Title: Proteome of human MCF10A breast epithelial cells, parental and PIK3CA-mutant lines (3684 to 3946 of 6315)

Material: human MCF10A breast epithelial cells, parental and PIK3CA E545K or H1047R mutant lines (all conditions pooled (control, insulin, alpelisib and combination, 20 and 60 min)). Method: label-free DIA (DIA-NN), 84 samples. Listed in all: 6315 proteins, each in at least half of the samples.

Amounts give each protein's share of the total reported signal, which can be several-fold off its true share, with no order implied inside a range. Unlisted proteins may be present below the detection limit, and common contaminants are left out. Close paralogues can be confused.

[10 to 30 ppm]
gene_name,accession,protein
ABHD5,Q8WTS1,1-acylglycerol-3-phosphate O-acyltransferase ABHD5
ACP3,P15309,Prostatic acid phosphatase
ADK,P55263,Adenosine kinase
AKAP9,Q99996,A-kinase anchor protein 9
ANAPC1,Q9H1A4,Anaphase-promoting complex subunit 1
ANKFY1,Q9P2R3,Rabankyrin-5
ANKLE2,Q86XL3,Ankyrin repeat and LEM domain-containing protein 2
ARFIP2,P53365,Arfaptin-2
ARID2,Q68CP9,AT-rich interactive domain-containing protein 2
ARK2N,Q96B23,Protein ARK2N
ARPP19,P56211,cAMP-regulated phosphoprotein 19
ARSA,P15289,Arylsulfatase A
ATP8B1,O43520,Phospholipid-transporting ATPase IC
ATPAF1,Q5TC12,ATP synthase mitochondrial F1 complex assembly factor 1
ATRN,O75882,Attractin
BABAM2,Q9NXR7,BRISC and BRCA1-A complex member 2
BLMH,Q13867,Bleomycin hydrolase
BRD1,O95696,Bromodomain-containing protein 1
C19orf25,Q9UFG5,UPF0449 protein C19orf25
CAAP1,Q9H8G2,Caspase activity and apoptosis inhibitor 1
CAMK2G,Q13555,Calcium/calmodulin-dependent protein kinase type II subunit gamma
CASP1,P29466,Caspase-1
CCDC134,Q9H6E4,Coiled-coil domain-containing protein 134
CCDC85C,A6NKD9,Coiled-coil domain-containing protein 85C
CCNH,P51946,Cyclin-H
CDK13,Q14004,Cyclin-dependent kinase 13
CEBPD,P49716,CCAAT/enhancer-binding protein delta
CELSR1,Q9NYQ6,Cadherin EGF LAG seven-pass G-type receptor 1
CENPC,Q03188,Centromere protein C
CEP43,O95684,Centrosomal protein 43
CETN2,P41208,Centrin-2
CGGBP1,Q9UFW8,CGG triplet repeat-binding protein 1
CHD1L,Q86WJ1,Chromodomain-helicase-DNA-binding protein 1-like
CHD8,Q9HCK8,Chromodomain-helicase-DNA-binding protein 8
CIAO2B,Q9Y3D0,Cytosolic iron-sulfur assembly component 2B
CLPTM1L,Q96KA5,Lipid scramblase CLPTM1L
CMC4,P56277,Cx9C motif-containing protein 4
CNOT3,O75175,CCR4-NOT transcription complex subunit 3
CNPY3,Q9BT09,Protein canopy homolog 3
COG6,Q9Y2V7,Conserved oligomeric Golgi complex subunit 6
COPS7A,Q9UBW8,COP9 signalosome complex subunit 7a
COX19,Q49B96,Cytochrome c oxidase assembly protein COX19
CPS1,P31327,"Carbamoyl-phosphate synthase [ammonia], mitochondrial"
CTDSPL,O15194,CTD small phosphatase-like protein
CUL4A,Q13619,Cullin-4A
CYBC1,Q9BQA9,Cytochrome b-245 chaperone 1
CYTH1,Q15438,Cytohesin-1
DCAF7,P61962,DDB1- and CUL4-associated factor 7
DCAF8,Q5TAQ9,DDB1- and CUL4-associated factor 8
DCBLD2,Q96PD2,"Discoidin, CUB and LCCL domain-containing protein 2"
DCPS,Q96C86,m7GpppX diphosphatase
DCUN1D1,Q96GG9,DCN1-like protein 1
DDI2,Q5TDH0,Protein DDI1 homolog 2
DERA,Q9Y315,Deoxyribose-phosphate aldolase
DLG5,Q8TDM6,Disks large homolog 5
DNAJC1,Q96KC8,DnaJ homolog subfamily C member 1
DNAJC7,Q99615,DnaJ homolog subfamily C member 7
DNPH1,O43598,5-hydroxymethyl-dUMP N-hydrolase
ECSIT,Q9BQ95,"Evolutionarily conserved signaling intermediate in Toll pathway, mitochondrial"
EGLN1,Q9GZT9,Egl nine homolog 1
EIF2B3,Q9NR50,Translation initiation factor eIF2B subunit gamma
EIF2B4,Q9UI10,Translation initiation factor eIF2B subunit delta
EIF4G3,O43432,Eukaryotic translation initiation factor 4 gamma 3
EPN3,Q9H201,Epsin-3
ERBB3,P21860,Receptor tyrosine-protein kinase erbB-3
EXOC8,Q8IYI6,Exocyst complex component 8
FADS3,Q9Y5Q0,Fatty acid desaturase 3
FAHD2A,Q96GK7,"Oxaloacetate tautomerase FAHD2A, mitochondrial"
FAM114A1,Q8IWE2,Protein NOXP20
FAM169A,Q9Y6X4,Soluble lamin-associated protein of 75 kDa
FAM177A1,Q8N128,Protein FAM177A1
FAM241A,Q8N8J7,Uncharacterized protein FAM241A
FAM91A1,Q658Y4,Protein FAM91A1
FLYWCH2,Q96CP2,FLYWCH family member 2
FRK,P42685,Tyrosine-protein kinase FRK
FRMD8,Q9BZ67,FERM domain-containing protein 8
FSAF1,Q8NDD1,40S small subunit processome assembly factor 1
GALE,Q14376,UDP-glucose 4-epimerase
GAPVD1,Q14C86,GTPase-activating protein and VPS9 domain-containing protein 1
GBE1,Q04446,"1,4-alpha-glucan-branching enzyme"
GFER,P55789,FAD-linked sulfhydryl oxidase ALR
GNPDA1,P46926,Glucosamine-6-phosphate deaminase 1
GOLM2,Q6P4E1,Protein GOLM2
GTF2A1,P52655,Transcription initiation factor IIA subunit 1
GTF2H1,P32780,General transcription factor IIH subunit 1
GUSB,P08236,Beta-glucuronidase
HERC4,Q5GLZ8,Probable E3 ubiquitin-protein ligase HERC4
HOGA1,Q86XE5,"4-hydroxy-2-oxoglutarate aldolase, mitochondrial"
HSPG2,P98160,Basement membrane-specific heparan sulfate proteoglycan core protein
HYCC1,Q9BYI3,Hyccin
IGSF8,Q969P0,Immunoglobulin superfamily member 8
IMPA1,P29218,Inositol monophosphatase 1
ING1,Q9UK53,Inhibitor of growth protein 1
INO80,Q9ULG1,Chromatin-remodeling ATPase INO80
INTS14,Q96SY0,Integrator complex subunit 14
INTS2,Q9H0H0,Integrator complex subunit 2
INTS5,Q6P9B9,Integrator complex subunit 5
INTS6,Q9UL03,Integrator complex subunit 6
IRF2BP2,Q7Z5L9,Interferon regulatory factor 2-binding protein 2
ITPR1,Q14643,"Inositol 1,4,5-trisphosphate-gated calcium channel ITPR1"
KCNN4,O15554,Intermediate conductance calcium-activated potassium channel protein 4
KCTD18,Q6PI47,BTB/POZ domain-containing protein KCTD18
KDF1,Q8NAX2,Keratinocyte differentiation factor 1
LACTB2,Q53H82,Endoribonuclease LACTB2
LDAH,Q9H6V9,Lipid droplet-associated hydrolase
LRRC8C,Q8TDW0,Volume-regulated anion channel subunit LRRC8C
MAP1LC3B2/MAP1LC3B,A6NCE7,Microtubule-associated protein 1 light chain 3 beta 2
MAP4K4,O95819,Mitogen-activated protein kinase kinase kinase kinase 4
MAPK13,O15264,Mitogen-activated protein kinase 13
MAPRE3,Q9UPY8,Microtubule-associated protein RP/EB family member 3
MED13L,Q71F56,Mediator of RNA polymerase II transcription subunit 13-like
MED15,Q96RN5,Mediator of RNA polymerase II transcription subunit 15
MED17,Q9NVC6,Mediator of RNA polymerase II transcription subunit 17
MED24,O75448,Mediator of RNA polymerase II transcription subunit 24
METTL3,Q86U44,N(6)-adenosine-methyltransferase catalytic subunit METTL3
MGME1,Q9BQP7,Mitochondrial genome maintenance exonuclease 1
MRTFA,Q969V6,Myocardin-related transcription factor A
MTFP1,Q9UDX5,Mitochondrial fission process protein 1
MTFR1L,Q9H019,Mitochondrial fission regulator 1-like
MTO1,Q9Y2Z2,"5-taurinomethyluridine-[tRNA] synthase subunit MTO1, mitochondrial"
MYO19,Q96H55,Unconventional myosin-XIX
NAT14,Q8WUY8,Probable N-acetyltransferase 14
NCOR1,O75376,Nuclear receptor corepressor 1
NCS1,P62166,Neuronal calcium sensor 1
NDE1,Q9NXR1,Nuclear distribution protein nudE homolog 1
NDUFAF1,Q9Y375,"Complex I intermediate-associated protein 30, mitochondrial"
NDUFAF7,Q7L592,"Protein arginine methyltransferase NDUFAF7, mitochondrial"
NEDD4L,Q96PU5,E3 ubiquitin-protein ligase NEDD4-like
NELFA,Q9H3P2,Negative elongation factor A
NEU1,Q99519,Sialidase-1
NF2,P35240,Merlin
NFIB,O00712,Nuclear factor 1 B-type
NFXL1,Q6ZNB6,NF-X1-type zinc finger protein NFXL1
NIT1,Q86X76,Deaminated glutathione amidase
NOTCH2,Q04721,Neurogenic locus notch homolog protein 2
NSRP1,Q9H0G5,Nuclear speckle splicing regulatory protein 1
NT5C3A,Q9H0P0,Cytosolic 5'-nucleotidase 3A
OAS3,Q9Y6K5,2'-5'-oligoadenylate synthase 3
ORMDL3,Q8N138,ORM1-like protein 3
OSBPL9,Q96SU4,Oxysterol-binding protein-related protein 9
OTUD4,Q01804,OTU domain-containing protein 4
P3H1,Q32P28,Prolyl 3-hydroxylase 1
PARL,Q9H300,"Presenilin-associated rhomboid-like protein, mitochondrial"
PARP4,Q9UKK3,Protein mono-ADP-ribosyltransferase PARP4
PBDC1,Q9BVG4,Protein PBDC1
PCBP3,P57721,Poly(rC)-binding protein 3
PCM1,Q15154,Pericentriolar material 1 protein
PDCL3,Q9H2J4,Phosducin-like protein 3
PDE4DIP,Q5VU43,Myomegalin
PDPK1,O15530,3-phosphoinositide-dependent protein kinase 1
PDXK,O00764,Pyridoxal kinase
PDZD11,Q5EBL8,PDZ domain-containing protein 11
PEDS1,A5PLL7,Plasmanylethanolamine desaturase 1
PEX6,Q13608,Peroxisomal ATPase PEX6
PFDN4,Q9NQP4,Prefoldin subunit 4
PFDN5,Q99471,Prefoldin subunit 5
PHC2,Q8IXK0,Polyhomeotic-like protein 2
PIGG,Q5H8A4,"GPI ethanolamine phosphate transferase 2, catalytic subunit"
PIGO,Q8TEQ8,"GPI ethanolamine phosphate transferase 3, catalytic subunit"
PIK3C2A,O00443,Phosphatidylinositol 4-phosphate 3-kinase C2 domain-containing subunit alpha
PIK3R2,O00459,Phosphatidylinositol 3-kinase regulatory subunit beta
PIN1,Q13526,Peptidyl-prolyl cis-trans isomerase NIMA-interacting 1
PIN4,Q9Y237,Peptidyl-prolyl cis-trans isomerase NIMA-interacting 4
PKNOX1,P55347,Homeobox protein PKNOX1
PLEKHA7,Q6IQ23,Pleckstrin homology domain-containing family A member 7
PLEKHN1,Q494U1,Pleckstrin homology domain-containing family N member 1
POLG2,Q9UHN1,DNA polymerase subunit gamma-2
POLR3C,Q9BUI4,DNA-directed RNA polymerase III subunit RPC3
POLR3D,P05423,DNA-directed RNA polymerase III subunit RPC4
PPIL3,Q9H2H8,Peptidyl-prolyl cis-trans isomerase-like 3
PPP1R13B,Q96KQ4,Apoptosis-stimulating of p53 protein 1
PPP1R8,Q12972,Nuclear inhibitor of protein phosphatase 1
PPP4R2,Q9NY27,Serine/threonine-protein phosphatase 4 regulatory subunit 2
PPWD1,Q96BP3,Peptidylprolyl isomerase domain and WD repeat-containing protein 1
PRCC,Q92733,Proline-rich protein PRCC
PRODH,O43272,"Proline dehydrogenase 1, mitochondrial"
PSME3IP1,Q9GZU8,PSME3-interacting protein
PTPMT1,Q8WUK0,Phosphatidylglycerophosphatase and protein-tyrosine phosphatase 1
PTPN13,Q12923,Tyrosine-protein phosphatase non-receptor type 13
PTPN2,P17706,Tyrosine-protein phosphatase non-receptor type 2
PXMP2,Q9NR77,Peroxisomal membrane protein 2
RAB23,Q9ULC3,Ras-related protein Rab-23
RBM5,P52756,RNA-binding protein 5
RELA,Q04206,Transcription factor p65
REXO4,Q9GZR2,RNA exonuclease 4
RIC8A,Q9NPQ8,Chaperone Ric-8A
RIF1,Q5UIP0,Telomere-associated protein RIF1
RND3,P61587,Rho-related GTP-binding protein RhoE
RNF170,Q96K19,E3 ubiquitin-protein ligase RNF170
ROS1,P08922,Proto-oncogene tyrosine-protein kinase ROS
RPP25L,Q8N5L8,Ribonuclease P protein subunit p25-like protein
RSPRY1,Q96DX4,RING finger and SPRY domain-containing protein 1
SAP30L,Q9HAJ7,Histone deacetylase complex subunit SAP30L
SCAP,Q12770,Sterol regulatory element-binding protein cleavage-activating protein
SCCPDH,Q8NBX0,Saccharopine dehydrogenase-like oxidoreductase
SDF2,Q99470,Stromal cell-derived factor 2
SEC24A,O95486,Protein transport protein Sec24A
SELENOO,Q9BVL4,"Protein adenylyltransferase SelO, mitochondrial"
SEPTIN6,Q14141,Septin-6
SERINC5,Q86VE9,Serine incorporator 5
SH3GLB1,Q9Y371,Endophilin-B1
SH3PXD2A,Q5TCZ1,SH3 and PX domain-containing protein 2A
SHKBP1,Q8TBC3,SH3KBP1-binding protein 1
SHOC2,Q9UQ13,Leucine-rich repeat protein SHOC-2
SKIC3,Q6PGP7,Superkiller complex protein 3
SLC12A6,Q9UHW9,Solute carrier family 12 member 6
SLC16A7,O60669,Monocarboxylate transporter 2
SLC25A19,Q9HC21,Mitochondrial thiamine pyrophosphate carrier
SLC25A40,Q8TBP6,Mitochondrial glutathione transporter SLC25A40
SLC26A2,P50443,Sulfate transporter
SLC38A7,Q9NVC3,Sodium-coupled neutral amino acid transporter 7
SLC39A6,Q13433,Zinc transporter ZIP6
SLC5A6,Q9Y289,Sodium-dependent multivitamin transporter
SMIM12,Q96EX1,Small integral membrane protein 12
SMPDL3A,Q92484,Cyclic GMP-AMP phosphodiesterase SMPDL3A
SMPDL3B,Q92485,Acid sphingomyelinase-like phosphodiesterase 3b
SOX15,O60248,Transcription factor SOX-15
SPAG7,O75391,Sperm-associated antigen 7
SRCAP,Q6ZRS2,Helicase SRCAP
SRPK2,P78362,SRSF protein kinase 2
STRIP1,Q5VSL9,Striatin-interacting protein 1
STRN3,Q13033,Striatin-3
SYF2,O95926,Pre-mRNA-splicing factor SYF2
SYS1,Q8N2H4,Protein SYS1 homolog
TBC1D10A,Q9BXI6,TBC1 domain family member 10A
TBK1,Q9UHD2,Serine/threonine-protein kinase TBK1
TDRKH,Q9Y2W6,Tudor and KH domain-containing protein
TFCP2,Q12800,Alpha-globin transcription factor CP2
TIGAR,Q9NQ88,"Fructose-2,6-bisphosphatase TIGAR"
TMEM161A,Q9NX61,Transmembrane protein 161A
TMEM208,Q9BTX3,Transmembrane protein 208
TMEM209,Q96SK2,Transmembrane protein 209
TMEM87A,Q8NBN3,Transmembrane protein 87A
TPRG1L,Q5T0D9,Tumor protein p63-regulated gene 1-like protein
TRAM1,Q15629,Translocating chain-associated membrane protein 1
TRAPPC4,Q9Y296,Trafficking protein particle complex subunit 4
TRIAP1,O43715,TP53-regulated inhibitor of apoptosis 1
TRIM24,O15164,Transcription intermediary factor 1-alpha
TRPM4,Q8TD43,Transient receptor potential cation channel subfamily M member 4
TTC27,Q6P3X3,Tetratricopeptide repeat protein 27
TUBB3,Q13509,Tubulin beta-3 chain
TXNDC15,Q96J42,Thioredoxin domain-containing protein 15
TXNRD1,Q16881,"Thioredoxin reductase 1, cytoplasmic"
UBE2A,P49459,Ubiquitin-conjugating enzyme E2 A
UGDH,O60701,UDP-glucose 6-dehydrogenase
UGGT2,Q9NYU1,UDP-glucose:glycoprotein glucosyltransferase 2
UNC119B,A6NIH7,Protein unc-119 homolog B
UPF3B,Q9BZI7,Regulator of nonsense transcripts 3B
UQCC4,Q4G0I0,Ubiquinol-cytochrome c reductase complex assembly factor 4
VPS11,Q9H270,Vacuolar protein sorting-associated protein 11 homolog
VPS26B,Q4G0F5,Vacuolar protein sorting-associated protein 26B
VPS35L,Q7Z3J2,VPS35 endosomal protein-sorting factor-like
VPS52,Q8N1B4,Vacuolar protein sorting-associated protein 52 homolog
WASHC2A,Q641Q2,WASH complex subunit 2A
WBP2,Q969T9,WW domain-binding protein 2
WIZ,O95785,Protein Wiz
WRNIP1,Q96S55,ATPase WRNIP1
XPOT,O43592,Exportin-T
ZC3H13,Q5T200,Zinc finger CCCH domain-containing protein 13
ZDHHC13,Q8IUH4,Palmitoyltransferase ZDHHC13
ZMYM4,Q5VZL5,Zinc finger MYM-type protein 4
ZNF512B,Q96KM6,Zinc finger protein 512B
ZNF800,Q2TB10,Zinc finger protein 800